5569005, Uncharacterized protein in Aedes aegypti

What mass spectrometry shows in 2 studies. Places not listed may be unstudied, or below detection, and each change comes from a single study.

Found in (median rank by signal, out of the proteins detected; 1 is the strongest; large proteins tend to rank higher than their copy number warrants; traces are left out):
* midgut [no. 890 of 2900 (1 study)]
* testis (Aedes aegypti with Wolbachia pipientis) [no. 850 of 2400 (1 study)]

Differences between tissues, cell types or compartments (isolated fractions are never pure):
* early embryo vs testis — Aedes aegypti — quantified only in testis (n=3)